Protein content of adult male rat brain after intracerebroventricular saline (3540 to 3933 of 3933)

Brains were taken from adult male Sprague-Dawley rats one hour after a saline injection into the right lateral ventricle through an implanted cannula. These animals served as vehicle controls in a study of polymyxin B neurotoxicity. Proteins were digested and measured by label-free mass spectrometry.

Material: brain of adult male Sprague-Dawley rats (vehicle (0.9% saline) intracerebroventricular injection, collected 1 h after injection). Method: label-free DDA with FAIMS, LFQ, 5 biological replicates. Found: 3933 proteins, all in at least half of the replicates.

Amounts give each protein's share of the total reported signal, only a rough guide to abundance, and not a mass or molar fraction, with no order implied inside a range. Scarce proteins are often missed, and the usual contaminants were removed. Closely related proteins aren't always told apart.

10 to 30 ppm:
gene name	accession
A0A0G2K1N9	A0A0G2K1N9
A0A8I6AFT2	A0A8I6AFT2
A2m	P06238
Aar2	A6KIB2
Abca8a	D3ZXD2
Abcf1	Q6MG08
Acbd5	A0FKI7
Acy3	Q5M876
Agfg2	A0A8I5ZV55
Akap9	F1LPB4
Akr1c15	D3ZF77
Akt1s1	A0A8I5ZRQ9
Amer2	A0A0G2JWK6
Ano6	A0A8I5Y1S2
Ano8	A0A8I5ZL96
Aplp2	P15943
Arhgap31	D4A987
Astn2	A0A0G2JYU3
Avil	Q9WU06
C1h19orf12	D3ZWS2
C2cd4c	D3ZLU0
Cacna1g	O54898
Cbarp	F1MAS1
Ccny	F1MA89
Cd2ap	F1LRS8
Cdk14	A0A8I5ZUH6
Cetn2	G3V9W0
Chm	P37727
Clip3	D4A507
Cmbl	Q7TP52
Cnnm1	A0A8I6G7K3
Cntnap4	F1M3J7
Cog7	Q3T1G7
Cops7b	D3ZU52
Dab2ip	Q6P730
Dennd4c	A0A0G2K089
Dnajc7	G3V8B8
Dtx3	A0A0G2JYQ5
Dut	P70583
Eef1e1	B2RYN3
Eif6	Q3KRD8
Elapor1	F1MAB2
Emc3	Q5U2V8
Exoc6b	A0A0G2JYR1
Fam210a	Q5XIJ4
Fcho2	D3ZYR1
Fkbp1b	P97534
Fn3k	A0A8I6AB08
Fpgt	A0A0G2K0C0
Gab1	D3ZAL7
Gabrg2	P18508
Galns	Q32KJ6
Ggact	Q4KM86
Glyr1	Q5RKH0
Golga2	Q62839
Gpt2	A0A8I6ARL0
H1-4	P15865
Hax1	Q7TSE9
Hdhd3	A6J7V3
Heatr5b	A0A8I6GJQ5
Hectd1	D3ZLS5
Hikeshi	Q5M808
Iqgap2	A0A8I6AM38
Irs2	F1MAL5
Kctd8	A6Y7S3
Kifc2	A0A0G2K857
Lactb2	Q561R9
Lamb2	P15800
Leo1	Q641X2
Limk1	P53669
Lmcd1	Q6AYF2
Lpar1	P61794
Lpcat4	D3ZR52
Lrba	A0A0G2JYI0
Maea	Q5RKJ1
Mb21d2	D4ACS3
Memo1	Q4QQR9
Mertk	P57097
Mfap1a	A0A8I5ZMN0
Mgst3	D4ADS4
Mical3	D3ZGN7
Mipep	Q01992
Mpdz	O55164
Mrps30	D4A833
Msto1	D3ZMW3
Mycbp2	A0A8I6AJ55
Nanp	Q5M969
Ndufa2	D3ZS58
Nucb2	Q9JI85
Nudt19	Q6AYD9
Nudt5	Q6AY63
Nwd2	A0A0G2JZT1
Oxa1l	D3ZRH1
Patj	F1MAD2
Pcif1	D4A417
Pde4d	P14270
Pdyn	P06300
Phlpp1	Q9WTR8
Pi4kb	O08561
Pih1d1	Q4V7F5
Pik3c3	O88763
Pik3cb	Q9Z1L0
Plxna2	D3ZWP6
Poldip3	A0A0G2JXM5
Ppp4c	Q5BJ92
Prickle2	F1M0J7
Ptar1	D3ZWG9
Ptcd3	D3ZGM1
Ptdss2	B2GV22
Pten	O54857
Ptpmt1	P0C089
Q5U2Q3	Q5U2Q3
Qtrtd1	D3ZBQ4
Rbm15	M0R3Z8
Rbm26	D3ZRG7
Rftn1	G3V7I2
Rras	D3Z8L7
Samd14	Q5BJU3
Sarm1	D3ZUM2
Sec62	Q7TP42
Sec63	A0A8I5ZYJ9
Serpini1	Q9JLD2
Sez6l	D4AD89
Shisa6	A0A8I6AEE6
Shisa9	A0A8I6ATC9
Sltm	A0A8I6AB75
Smpd1	F7ETC0
Snx14	A0A0G2JUV6
Sorcs2	D3ZW09
Srp72	D4A7R0
Stim2	A0A8I6A6S4
Sun1	Q5U2W0
Tanc1	Q6F6B3
Tango2	D3ZY86
Tars3	A0A8I6AAW1
Tbce	Q5FVQ9
Tbl1x	D3ZNF4
Tiam2	D3ZMS5
Tmem63b	D4A105
Tnrc6b	A0A8I5ZN70
Tsc22d2	A0A0G2K4L6
Ttc39c	Q0VGK2
Ube2r2	A0A8J8Y4N8
Ulk3	D3ZHP7
Usp4	B2GUZ1
Usp8	D3ZN39
Vars2	Q6MG21
Xrn1	D4ABN8
Zc3h4	D3ZVW3
Zfyve9	A0A8I5ZZV6

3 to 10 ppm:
gene	protein id
A0A0G2K231	A0A0G2K231
A0A8I6A8B7	A0A8I6A8B7
Aacs	Q9JMI1
Aagab	Q9R0Z7
Abcb9	Q9QYJ4
Abcf3	Q66H39
Abhd4	D3ZAW4
Abl2	A0A8I5ZY28
Acsl4	O35547
Adam10	Q10743
Adcy1	D4A3N4
Adgrg1	Q8K3V3
Adhfe1	Q4QQW3
Agtpbp1	G3V8G1
Akap1	O88884
Alad	P06214
Alg11	D3ZCQ2
Alpl	P08289
Ankrd46	Q76K24
Antkmt	A0A8I6A4W6
Arfip1	Q9JHU5
Arhgef1	Q9Z1I6
Armc8	A0A8I6AI93
Asic1	P55926
Atrn	Q99J86
B3glct	A0A0G2JUT7
Bmerb1	Q5FVJ5
Bzw2	Q9WTT7
Cand2	Q9R0L4
Capn7	Q499T5
Car10	M0R8A5
Castor2	G3V665
Cavin3	Q9Z1H9
Cbr3	B2GV72
Cdh6	P55280
Cds1	O35052
Cep131	D4AEL8
Cic	A0A8I6APH0
Clpp	M0RAD5
Cnnm2	Q5U2P1
Cnnm4	P0C588
Col12a1	A0A0G2KAJ7
Commd5	Q9ERR2
Commd8	B0K015
Coq7	Q63619
Cpne9	Q5BJS7
Cracd	D4A5F4
Ctps2	Q5U2N0
Cwc15	Q5BJP2
Cygb	Q921A4
Dcp1a	D4AE80
Dcx	Q9ESI7
Dcxr	Q920P0
Ddrgk1	D3ZAS9
Ddx3y	A0A0G2K9N3
Dgkd	A0A8I6A6A9
Dgki	F1MAB7
Dglucy	A0A8I5ZU77
Dguok	D3ZDE4
Disp2	D3ZBZ6
Dkk3	B1H219
Dnajc10	Q498R3
Dner	A0A1W2Q656
Dock10	A0A8I5ZNM2
Dop1b	A0A0G2JXD9
Dpf3	D3Z9E7
Dzank1	D4A039
Ecsit	Q5XIC2
Efl1	D3ZXJ5
Ei24	Q4KM77
Eif2b5	Q64350
Elmo1	D3ZY46
Elp4	A0A8I6A5H6
Enpp4	F1LTZ5
Ercc1	D3ZAQ9
Exd2	F7FEI8
Fam120b	D4AE88
Fam171a1	A0A8I6AEW7
Fam234b	D3ZWJ9
Fam81a	D4A7T8
Fcsk	A0A0G2JVI4
Fggy	A0A8I5ZW74
Fmnl1	D3ZAZ1
Folr1	G3V8M6
Frmd4b	F1LZB7
Fryl	A0A8I5ZTH4
Garnl3	A0A8I6A905
Ghitm	Q5XIA8
Gna12	Q63210
Golga7	Q6AYQ1
Golph3	Q9ERE4
Gramd1a	Q3KR56
Gramd1b	A0A8I5ZZR8
Grb10	P0CE43
Grip2/Grip1	Q9WTW1
Grm4	P31423
Gtpbp4	A0A8I6A3Y7
Hnrnpf	Q794E4
Hook1	D3ZB48
Hsd11b1	P16232
Htatsf1	D4A997
Iba57	D4ADG2
Ica1	Q63054
Igdcc4	A0A8I6ASC6
Il1rap	Q63621
Irf2bp1	D4AAZ8
Islr2	M0R4G0
Itgb2	B2RYB8
Itgb8	D3ZP06
Itih5	M0RAR2
Jam2	A0A8I6ANZ9
Kif13b	A0A0G2K8Z9
Kif21b	F1M5N7
Klhl11	D3ZPJ1
Ksr1	D3ZHL1
Lage3	D3ZPW6
Lamb1	D3ZQN7
Ldah	Q5HZX7
Lmf2	A1L1J9
Lpgat1	A0A8I6G2Q6
Lrfn3	B0BNK7
Lrrtm4	B4F7C5
Lrsam1	D3ZI42
Maged2	Q3B7U1
Magi3	Q9JK71
Maneal	F1M1G2
Map3k10	D3ZG83
Marchf5	F7FGS9
Mast3	D3ZL30
Miga2	D3Z899
Mpv17	Q5BK62
Mrc1	A0A8I5XVS2
Mrc2	Q4TU93
Mrpl40	P83565
Mrpl41	Q5BJX1
Mrtfb	A0A8I6A614
Mt-nd4	P05508
Mtif2	A0A8I5Y2H0
Mtss1	D3ZYM5
Myo1c	Q63355
Myo1e	Q63356
Naga	Q66H12
Ncstn	Q8CGU6
Nhp2	A6HE60
Nkiras1	F7FHT8
Npl	Q66H59
Nprl2	D3ZPN1
Nptx2	P97738
Nrbp2	A0A0G2JT23
Nrip2	A0A8I6APM8
Nsun2	D4A3S8
Ntng1	A0A8I6GA33
Ntpcr	A0A8I6A3A7
Nudt16	G3V7P6
Nup153	P49791
Osbpl2	A6KMB6
Otud7b	A0A0G2K5N0
P20762	P20762
Pabpc1l2b	A0A8I5ZSJ2
Pak5	D4A280
Paox	A0A8I6AEP5
Pdlim1	P52944
Pdlim4	P36202
Pds5a	A4L9P7
Pex6	P54777
Phkg1	P13286
Phyh	P57093
Pip5k1a	D3ZSI8
Pnpla6	D3ZRF6
Pofut2	D3ZUN5
Ppfibp1	A0A8I6AGP2
Ppp1r16b	D4AA72
Ppp1r3f	A0A8I6AHW4
Ppp4r4	A0A8I5ZPK8
Pptc7	D4A520
Prcp	D4AA31
Ptpn1	P20417
Ptprg	A0A0G2K561
Pyroxd2	Q68FT3
R3hdm2	G3V9G7
Rab30	Q5BK72
Rad50	Q9JIL8
Rapgef1	A0A8I5ZUL6
Rbm10	P70501
Rcan2	Q8CH27
Rem2	Q9WTY2
Ripor1	Q4FZU8
Rnf2	Q4KLY4
Ro60	D3ZRN5
Rpap3	Q68FQ7
Rps6ka2	F1M7N7
S1pr1	P48303
Scaf8/Scaf4	Q63623
Sdr39u1	D3ZYY0
Sema4d	D3ZYR4
Sephs2	A6I9N8
Serpinb1a	Q4G075
Shisa7	A0A8I6ANL3
Slc12a9	Q66HR0
Slc20a2	Q63488
Slc25a42	P0C546
Smarca4	Q8K1P7
Smarcd1	A0A8I6AJE1
Smarce1	Q56A18
Snrpf	D4AAT4
Sntb2	D3ZMX6
Snx16	P57769
Snx19	D3ZXB9
Sos1	A0A8I6B4D6
Spata2L	D4A9H7
Spire1	A0A8I6AM47
Sppl2b	Q5PQL3
Tab1	D4A6C6
Tbk1	D4A7D3
Tes	Q2LAP6
Tgfb1i1	Q99PD6
Tmem50b	A6JLG6
Tns1	F1LN42
Trappc12	D3ZE49
Trim32	Q66H79
Trmt10c	Q5U2R4
Tubgcp3	A0A8I6AUJ2
Ube3b	M0R8Z5
Ubr3	D4A7F0
Ubtf	P25977
Ubxn7	M0R9B9
Ufl1	B2GV24
Uqcc1	A0A8I5XZY9
Usp54	Q6IE24
Vash1	D4AE85
Vldlr	P98166
Vps37a	A6JPV3
Vtn	Q7TQ11
Wdr18	Q499N3
Wdr20	A0A8I6G8P3
Xpo5	D3ZQE8
Zc3h7b	A0A8I5ZUE7
Zfp326	M0R440
Zfyve19	A0A8I6GL48
Zng1	Q99MB4

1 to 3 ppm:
gene name	accession
Arf2	P84082
Armc9	A1A5P5
Fv1	F1LMA5
Sec61a2	A0A8I6AEC5